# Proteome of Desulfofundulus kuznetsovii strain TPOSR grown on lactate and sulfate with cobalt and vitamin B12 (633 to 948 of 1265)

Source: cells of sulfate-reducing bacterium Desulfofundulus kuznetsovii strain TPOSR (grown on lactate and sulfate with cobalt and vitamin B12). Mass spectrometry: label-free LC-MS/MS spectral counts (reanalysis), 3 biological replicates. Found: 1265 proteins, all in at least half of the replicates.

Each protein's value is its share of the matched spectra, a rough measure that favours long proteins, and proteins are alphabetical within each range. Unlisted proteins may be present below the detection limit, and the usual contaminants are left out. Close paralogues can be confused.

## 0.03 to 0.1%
  cbiD Cobalt-precorrin-5B C(1)-methyltransferase
  dacA Diadenylate cyclase
  moaC Cyclic pyranopterin monophosphate synthase
  SAMN02745219_00165 Cyclic nucleotide-binding domain-containing protein
  SAMN02745219_00173 anaerobic carbon-monoxide dehydrogenase
  SAMN02745219_00196 MoxR-like ATPase
  SAMN02745219_00488 Alanine racemase
  SAMN02745219_00971 4Fe-4S dicluster domain-containing protein
  SAMN02745219_01418 Uncharacterized protein
  SAMN02745219_01481 Ribonuclease G
  SAMN02745219_01718 Type II secretion system protein E (GspE)
  SAMN02745219_01734 Type IV pilus assembly protein PilM
  SAMN02745219_02484 Uncharacterized protein
  sepF Cell division protein SepF

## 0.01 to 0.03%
  A0A1M6BJQ0 Methylmalonyl-CoA mutase, C-terminal domain
  accA Acetyl-coenzyme A carboxylase carboxyl transferase subunit alpha
  argJ Arginine biosynthesis bifunctional protein ArgJ
  aroE Shikimate dehydrogenase (NADP(+))
  arsC Arsenate reductase
  birA Bifunctional ligase/repressor BirA
  bpsA N(4)-bis(aminopropyl)spermidine synthase
  cinA Putative competence-damage inducible protein
  cmk Cytidylate kinase
  coaBC Coenzyme A biosynthesis bifunctional protein CoaBC
  coaD Phosphopantetheine adenylyltransferase
  deoB Phosphopentomutase
  dinG 3'-5' exonuclease DinG
  flhA Flagellar biosynthesis protein FlhA
  ftsE Cell division ATP-binding protein FtsE
  gatC Aspartyl/glutamyl-tRNA(Asn/Gln) amidotransferase subunit C
  GFC01_00110 4Fe-4S dicluster domain-containing protein
  GFC01_00360 MBL fold metallo-hydrolase
  GFC01_00425 AAA family ATPase
  GFC01_01410 DUF1640 domain-containing protein
  GFC01_01505 Phenylacetate-coenzyme A ligase
  GFC01_03400 Polymerase beta nucleotidyltransferase domain-containing protein
  GFC01_03715 SWIM-type domain-containing protein
  GFC01_04115 Flagellin
  GFC01_04190 Ppx/GppA family phosphatase
  GFC01_05365 ABC transporter substrate-binding protein
  GFC01_06260 DUF4160 domain-containing protein
  GFC01_06365 Zinc ABC transporter substrate-binding protein
  GFC01_06430 Carbon-nitrogen hydrolase family protein
  GFC01_06435 CGGC domain-containing protein
  GFC01_06470 ATP-binding cassette domain-containing protein
  GFC01_06555 AbrB/MazE/SpoVT family DNA-binding domain-containing protein
  GFC01_07590 Type II secretion system F family protein
  GFC01_09490 Uncharacterized protein
  GFC01_10155 Glycerol operon regulatory protein
  GFC01_10190 Iron-containing alcohol dehydrogenase
  GFC01_12355 DUF3883 domain-containing protein
  GFC01_12360 DUF1156 domain-containing protein
  GFC01_12475 Heterodisulfide reductase
  GFC01_12495 Heterodisulfide reductase subunit F
  GFC01_12635 Indolepyruvate oxidoreductase subunit beta
  GFC01_13280 Rubrerythrin
  GFC01_14075 Hydrogenase
  GFC01_14715 Transketolase
  GFC01_14770 Type-4 uracil-DNA glycosylase
  GFC01_14910 Aminodeoxychorismate lyase
  GFC01_14915 Copper amine oxidase-like N-terminal domain-containing protein
  GFC01_15605 Uncharacterized protein
  GFC01_15740 SDR family oxidoreductase
  GFC01_17520 Electron transfer flavoprotein subunit alpha/FixB family protein
  GFC01_17525 MerR family DNA-binding transcriptional regulator
  GFC01_17800 Rod shape-determining protein
  gmk Guanylate kinase
  groL Chaperonin GroEL
  grpE Protein GrpE
  hemC Porphobilinogen deaminase
  hisB Imidazoleglycerol-phosphate dehydratase
  hisI Histidine biosynthesis bifunctional protein HisIE
  hrcA Heat-inducible transcription repressor HrcA
  hslV ATP-dependent protease subunit HslV
  khpA RNA-binding protein KhpA
  larC Pyridinium-3,5-bisthiocarboxylic acid mononucleotide nickel insertion protein
  minE Cell division topological specificity factor
  mnmA tRNA-specific 2-thiouridylase MnmA
  mnmG tRNA uridine 5-carboxymethylaminomethyl modification enzyme MnmG
  moaA GTP 3',8-cyclase
  mtnA Methylthioribose-1-phosphate isomerase
  murC UDP-N-acetylmuramate--L-alanine ligase
  murI Glutamate racemase
  mutL DNA mismatch repair protein MutL
  nth Endonuclease III
  nuoH NADH-quinone oxidoreductase subunit H
  prfB Peptide chain release factor 2
  prmA Ribosomal protein L11 methyltransferase
  purF Amidophosphoribosyltransferase
  pyrB Aspartate carbamoyltransferase
  pyrH Uridylate kinase
  rimO Ribosomal protein uS12 methylthiotransferase RimO
  rplL Large ribosomal subunit protein bL12
  rpmC Large ribosomal subunit protein uL29
  rpsP Small ribosomal subunit protein bS16
  rpsT Small ribosomal subunit protein bS20
  rsmH Ribosomal RNA small subunit methyltransferase H
  ruvA Holliday junction branch migration complex subunit RuvA
  ruvB Holliday junction branch migration complex subunit RuvB
  SAMN02745219_00001 Electron transfer flavoprotein domain-containing protein
  SAMN02745219_00003 Glutaryl-CoA dehydrogenase (Non-decarboxylating)
  SAMN02745219_00016 HDIG domain-containing protein
  SAMN02745219_00061 Copper-exporting P-type ATPase
  SAMN02745219_00078 Histidine triad (HIT) family protein
  SAMN02745219_00094 DNA polymerase III subunit delta
  SAMN02745219_00106 Transcriptional regulator containing PAS, AAA-type ATPase, and DNA-binding Fis domains
  SAMN02745219_00108 Amino acid/amide ABC transporter ATP-binding protein 2, HAAT family (TC 3.A.1.4.-)
  SAMN02745219_00113 UPF0237 protein SAMN02745219_00113
  SAMN02745219_00131 TGS domain-containing protein
  SAMN02745219_00167 Methyl-accepting chemotaxis protein
  SAMN02745219_00204 ABC-2 type transport system ATP-binding protein
  SAMN02745219_00239 Looped-hinge helix DNA binding domain-containing protein, AbrB family
  SAMN02745219_00243 DUF234 domain-containing protein
  SAMN02745219_00270 Helicase conserved C-terminal domain-containing protein
  SAMN02745219_00277 Stage 0 sporulation protein A homolog
  SAMN02745219_00278 histidine kinase
  SAMN02745219_00279 Uncharacterized protein
  SAMN02745219_00293 Isoprenyl transferase
  SAMN02745219_00318 Predicted Zn-dependent peptidase
  SAMN02745219_00333 Transcriptional regulator, GntR family
  SAMN02745219_00351 TIGR00282 family metallophosphoesterase
  SAMN02745219_00352 Stage V sporulation protein S
  SAMN02745219_00359 Adenosylcobinamide kinase
  SAMN02745219_00364 threonine-phosphate decarboxylase
  SAMN02745219_00367 Stage V sporulation protein D (Sporulation-specific penicillin-binding protein)
  SAMN02745219_00377 N-methylhydantoinase B
  SAMN02745219_00382 Radical SAM superfamily protein
  SAMN02745219_00416 Uncharacterized protein
  SAMN02745219_00429 succinate dehydrogenase
  SAMN02745219_00443 Cystathionine beta-lyase family protein involved in aluminum resistance
  SAMN02745219_00464 FHA domain-containing protein
  SAMN02745219_00566 Transketolase
  SAMN02745219_00569 Peptidase family M23
  SAMN02745219_00570 Carboxyl-terminal processing protease
  SAMN02745219_00581 Cof subfamily of IIB subfamily of haloacid dehalogenase superfamily/HAD-superfamily hydrolase, subfamily IIB
  SAMN02745219_00624 1,4-alpha-glucan branching enzyme
  SAMN02745219_00663 Phosphate-specific transport system accessory protein PhoU
  SAMN02745219_00670 UPF0235 protein SAMN02745219_00670
  SAMN02745219_00671 Multimeric flavodoxin WrbA
  SAMN02745219_00672 PAS domain S-box-containing protein
  SAMN02745219_00700 DUF2680 domain-containing protein
  SAMN02745219_00706 Cob(I)alamin adenosyltransferase
  SAMN02745219_00708 Transposase, IS605 OrfB family, central region
  SAMN02745219_00750 CO dehydrogenase maturation factor
  SAMN02745219_00760 L-threonine dehydratase catabolic TdcB
  SAMN02745219_00775 (2R)-sulfolactate sulfo-lyase subunit beta
  SAMN02745219_00778 GntR family transcriptional regulator, transcriptional repressor for pyruvate dehydrogenase complex
  SAMN02745219_00792 Beta sliding clamp
  SAMN02745219_00800 Sporulation initiation inhibitor protein Soj
  SAMN02745219_00801 Chromosome partitioning protein, ParB family
  SAMN02745219_00875 Tetratricopeptide repeat-containing protein
  SAMN02745219_00895 Pimeloyl-ACP methyl ester carboxylesterase
  SAMN02745219_00904 DUF4264 domain-containing protein
  SAMN02745219_00907 DUF366 domain-containing protein
  SAMN02745219_00916 4Fe-4S dicluster domain-containing protein
  SAMN02745219_00917 4Fe-4S dicluster domain-containing protein
  SAMN02745219_00918 Methyl-viologen-reducing hydrogenase, delta subunit
  SAMN02745219_00930 UPF0173 metal-dependent hydrolase SAMN02745219_00930
  SAMN02745219_00934 Amino acid/amide ABC transporter ATP-binding protein 1, HAAT family
  SAMN02745219_00938 5'-methylthioadenosine phosphorylase
  SAMN02745219_00949 Cobalt-precorrin 6A reductase
  SAMN02745219_00951 Cobalt-precorrin 5A acetaldehyde-lyase
  SAMN02745219_00953 Precorrin-2 C20-methyltransferase
  SAMN02745219_00994 4Fe-4S dicluster domain-containing protein
  SAMN02745219_00998 Heterodisulfide reductase subunit C
  SAMN02745219_00999 Heterodisulfide reductase subunit B
  SAMN02745219_01040 Cell division protein FtsL
  SAMN02745219_01042 Ppx/GppA phosphatase
  SAMN02745219_01149 ATPase/GTPase, AAA15 family
  SAMN02745219_01165 histidine kinase
  SAMN02745219_01207 Anthranilate synthase component 2
  SAMN02745219_01212 Diguanylate cyclase (GGDEF) domain-containing protein
  SAMN02745219_01235 Malonyl CoA-acyl carrier protein transacylase
  SAMN02745219_01245 DNA-binding transcriptional regulator, LysR family
  SAMN02745219_01250 NAD(P)-dependent iron-only hydrogenase catalytic subunit
  SAMN02745219_01252 NAD(P)-dependent iron-only hydrogenase iron-sulfur protein
  SAMN02745219_01261 Iron-only hydrogenase maturation protein HydF
  SAMN02745219_01262 Aspartate ammonia-lyase
  SAMN02745219_01293 Glucose-1-phosphate thymidylyltransferase
  SAMN02745219_01310 RsbT antagonist protein RsbS
  SAMN02745219_01321 DNA processing protein
  SAMN02745219_01328 CRP/FNR family transcriptional regulator, anaerobic regulatory protein
  SAMN02745219_01335 Flagellar Assembly Protein A N-terminal region domain-containing protein
  SAMN02745219_01379 Putative 3-methyladenine DNA glycosylase
  SAMN02745219_01438 CRISPR-associated helicase, Cas3 family
  SAMN02745219_01495 DNA replication and repair protein RadC
  SAMN02745219_01496 dTTP/UTP pyrophosphatase
  SAMN02745219_01502 tetrahydrofolate synthase
  SAMN02745219_01535 mannose-1-phosphate guanylyltransferase
  SAMN02745219_01536 Transposase (putative) YhgA-like domain-containing protein
  SAMN02745219_01583 Flagellar FliJ protein
  SAMN02745219_01584 Type 3 secretion system ATPase
  SAMN02745219_01599 DUF8196 domain-containing protein
  SAMN02745219_01600 Negative regulator of flagellin synthesis
  SAMN02745219_01609 Serine acetyltransferase
  SAMN02745219_01614 RNA polymerase, sigma 30 subunit, SigH
  SAMN02745219_01618 Ferredoxin
  SAMN02745219_01646 DUF763 domain-containing protein
  SAMN02745219_01654 D-3-phosphoglycerate dehydrogenase
  SAMN02745219_01695 Energy-coupling factor transporter ATP-binding protein EcfA2
  SAMN02745219_01706 CRISPR-associated protein, Cas6 family
  SAMN02745219_01716 Endonuclease, Uma2 family (Restriction endonuclease fold)
  SAMN02745219_01744 Xaa-Pro aminopeptidase
  SAMN02745219_01810 Multimeric flavodoxin WrbA
  SAMN02745219_01912 Antitoxin HicB
  SAMN02745219_01919 Probable transcriptional regulatory protein SAMN02745219_01919
  SAMN02745219_01930 Metal dependent phosphohydrolase
  SAMN02745219_01978 RNA polymerase sigma factor
  SAMN02745219_02017 Prephenate dehydrogenase
  SAMN02745219_02026 Putative radical SAM enzyme, TIGR03279 family
  SAMN02745219_02050 Threonylcarbamoyl-AMP synthase
  SAMN02745219_02053 Ribose 5-phosphate isomerase B
  SAMN02745219_02076 S-layer homology domain-containing protein
  SAMN02745219_02079 Anti-sigma-W factor RsiW
  SAMN02745219_02083 HepT-like domain-containing protein
  SAMN02745219_02107 DNA polymerase III subunit delta'
  SAMN02745219_02115 TatD DNase family protein
  SAMN02745219_02139 [methyl-Co(III) methanol-specific corrinoid protein]:coenzyme M methyltransferase
  SAMN02745219_02153 DUF4351 domain-containing protein
  SAMN02745219_02155 HlyD family secretion protein
  SAMN02745219_02156 ABC-2 type transport system permease protein
  SAMN02745219_02158 Outer membrane efflux protein
  SAMN02745219_02162 Ribbon-helix-helix protein, copG family
  SAMN02745219_02163 DNA-binding transcriptional regulator, MarR family
  SAMN02745219_02175 Polysaccharide pyruvyl transferase CsaB
  SAMN02745219_02176 Copper amine oxidase N-terminal domain-containing protein
  SAMN02745219_02203 Small integral membrane protein
  SAMN02745219_02228 CobQ/CobB/MinD/ParA nucleotide binding domain-containing protein
  SAMN02745219_02234 DUF3866 domain-containing protein
  SAMN02745219_02242 Pyrimidine-nucleoside phosphorylase
  SAMN02745219_02300 Pilus assembly protein CpaE
  SAMN02745219_02317 DUF1640 domain-containing protein
  SAMN02745219_02334 Uncharacterized protein
  SAMN02745219_02356 DNA recombination protein RmuC
  SAMN02745219_02372 Acyl-CoA dehydrogenase
  SAMN02745219_02379 Transcriptional regulator, IclR family
  SAMN02745219_02382 Wadjet protein JetD C-terminal domain-containing protein
  SAMN02745219_02384 DUF4194 domain-containing protein
  SAMN02745219_02385 TIGR02677 family protein
  SAMN02745219_02394 Transcriptional regulator, PadR family
  SAMN02745219_02397 DUF5320 domain-containing protein
  SAMN02745219_02441 Hypoxanthine phosphoribosyltransferase
  SAMN02745219_02458 Thymidylate synthase
  SAMN02745219_02488 Ornithine carbamoyltransferase
  SAMN02745219_02500 Predicted amidohydrolase
  SAMN02745219_02502 Amino-acid N-acetyltransferase
  SAMN02745219_02511 Fe2+ transport system protein FeoA
  SAMN02745219_02513 Prenylated flavin chaperone LpdD-like domain-containing protein
  SAMN02745219_02527 Type I phosphodiesterase / nucleotide pyrophosphatase
  SAMN02745219_02528 Glycosyltransferase involved in cell wall bisynthesis
  SAMN02745219_02597 Uncharacterized protein
  SAMN02745219_02625 Predicted nucleic acid-binding protein, contains PIN domain
  SAMN02745219_02637 Pyridine nucleotide-disulphide oxidoreductase
  SAMN02745219_02638 Glutamate synthase domain-containing protein 1
  SAMN02745219_02639 glutamate synthase (NADPH)
  SAMN02745219_02642 Transcriptional regulator, CopG family
  SAMN02745219_02646 Stage 0 sporulation protein A homolog
  SAMN02745219_02664 Cysteine synthase
  SAMN02745219_02672 7,8-dihydropterin-6-yl-methyl-4-(Beta-D-ribofuranosyl)aminobenzene 5'-phosphate synthase
  SAMN02745219_02674 Uncharacterized protein
  SAMN02745219_02726 HTH cro/C1-type domain-containing protein
  SAMN02745219_02753 Chemotaxis protein MotB
  SAMN02745219_02754 Chemotaxis protein MotA
  SAMN02745219_02755 CheW protein
  SAMN02745219_02810 MoxR-like ATPase
  SAMN02745219_02814 CoA-binding domain-containing protein
  SAMN02745219_02827 Aminotransferase
  SAMN02745219_02842 Protease-4
  SAMN02745219_02857 short-chain-enoyl-CoA hydratase
  SAMN02745219_02875 ATP-dependent DNA helicase RecG
  SAMN02745219_02880 ATPase
  SAMN02745219_02947 Acetoin utilization protein AcuA
  SAMN02745219_02949 Zinc-ribbon domain-containing protein
  SAMN02745219_02957 NADH-quinone oxidoreductase subunit F
  SAMN02745219_02958 NAD(P)-dependent iron-only hydrogenase catalytic subunit
  SAMN02745219_02959 PAS domain S-box-containing protein
  SAMN02745219_02976 Signal peptidase I
  SAMN02745219_02988 NADH-quinone oxidoreductase subunit M
  SAMN02745219_02990 C_GCAxxG_C_C family probable redox protein
  SAMN02745219_03010 Transcriptional regulator, contains XRE-family HTH domain
  SAMN02745219_03014 Creatinine amidohydrolase
  SAMN02745219_03016 Helix-turn-helix
  SAMN02745219_03050 endopeptidase La
  SAMN02745219_03069 Mycofactocin maturase MftC
  SAMN02745219_03071 Putative heme d1 biosynthesis radical SAM protein NirJ2
  SAMN02745219_03072 siroheme decarboxylase
  SAMN02745219_03086 Heterodisulfide reductase subunit C
  SAMN02745219_03139 Probable phosphoglycerate mutase
  SAMN02745219_03171 Predicted nucleotide-binding protein, sugar kinase/HSP70/actin superfamily
  SAMN02745219_03215 PAS domain S-box-containing protein/diguanylate cyclase (GGDEF) domain-containing protein
  SAMN02745219_03223 Antitoxin of toxin-antitoxin, RelE / RelB, TA system
  SAMN02745219_03241 DUF458 domain-containing protein
  SAMN02745219_03245 Aldehyde:ferredoxin oxidoreductase
  SAMN02745219_03246 (S)-3-amino-2-methylpropionate transaminase
  SAMN02745219_03252 Formate dehydrogenase (NADP) alpha subunit
  SAMN02745219_03256 5-formyltetrahydrofolate cyclo-ligase
  SAMN02745219_03264 Uncharacterized protein
  SAMN02745219_03265 Magnesium chelatase family protein
  SAMN02745219_03417 CRISPR-associated protein Cas5h
  SAMN02745219_03426 ABC transporter ATP-binding protein
  SAMN02745219_03428 Glyoxylase, beta-lactamase superfamily II
  SAMN02745219_03508 Predicted transposase YdaD
  SAMN02745219_03527 Methyl-accepting chemotaxis protein (MCP) signalling domain-containing protein
  SAMN02745219_03542 Uncharacterized protein
  SAMN02745219_03559 HD domain-containing protein
  secF Protein-export membrane protein SecF
  secY Protein translocase subunit SecY
  thiL Thiamine-monophosphate kinase
  topA DNA topoisomerase 1
  trmD tRNA (guanine-N(1)-)-methyltransferase
  trmFO Methylenetetrahydrofolate--tRNA-(uracil-5-)-methyltransferase TrmFO
  trpD Anthranilate phosphoribosyltransferase
  trpF N-(5'-phosphoribosyl)anthranilate isomerase
  xerD Tyrosine recombinase XerD
  xseA Exodeoxyribonuclease 7 large subunit
  ychF Ribosome-binding ATPase YchF